# Staphylococcus aureus topB – DNA topoisomerase 3

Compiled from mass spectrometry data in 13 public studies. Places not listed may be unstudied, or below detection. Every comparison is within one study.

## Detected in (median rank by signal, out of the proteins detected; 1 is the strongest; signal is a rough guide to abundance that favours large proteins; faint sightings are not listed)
* cultured cells: no. 830 of 1500 (11 studies, middle half 630 to 960)

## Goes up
* monensin-resistant mutant 2 vs susceptible parent strain [Staphylococcus aureus USA300 JE2 strains grown in Mueller-Hinton broth]: 1.3-fold (n=2)
* monensin-resistant mutant 3 vs susceptible parent strain [Staphylococcus aureus USA300 JE2 strains grown in Mueller-Hinton broth]: 1.4-fold (n=2)
* growth in milk vs growth on BHI [Staphylococcus aureus JE2 (MRSA) cultures grown on agar]: 1.6-fold (n=5)
* growth in milk vs growth on bovine serum [Staphylococcus aureus JE2 (MRSA) cultures grown on agar]: 2.6-fold (n=5)

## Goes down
* stationary phase vs exponential phase [Staphylococcus aureus NCTC8325 cultures in Mueller-Hinton broth]: 3.6-fold (n=4)
* 16 h vs 3 h of growth [cells of Staphylococcus aureus USA300 LAC grown in TSB]: 1.8-fold (n=4)